== Tetraspanin (UPK1B), Sus scrofa ==

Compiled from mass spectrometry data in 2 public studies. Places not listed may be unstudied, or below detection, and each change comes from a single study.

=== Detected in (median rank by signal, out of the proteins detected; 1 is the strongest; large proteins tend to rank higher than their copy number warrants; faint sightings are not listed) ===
IPEC-J2 cells (Sus scrofa with Salmonella enterica)	no. 1400 of 2100 (1 study)
IPEC-J2 cells	no. 1400 of 2000 (1 study)
pancreatic ductal organoids	no. 4400 of 8300 (1 study)